Molybdopterin synthase catalytic subunit (MOCS2) in Chlorocebus sabaeus

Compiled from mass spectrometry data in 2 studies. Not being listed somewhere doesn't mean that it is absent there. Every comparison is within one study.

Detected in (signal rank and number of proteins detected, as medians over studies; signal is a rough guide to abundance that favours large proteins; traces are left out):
  Vero E6 cells (Chlorocebus sabaeus with Severe acute respiratory syndrome coronavirus 2): rank 3100 of 6100 (1 study)
  Vero E6 cells: rank 3300 of 6100 (1 study)
  COS-7 cells: rank 3800 of 7900 (1 study)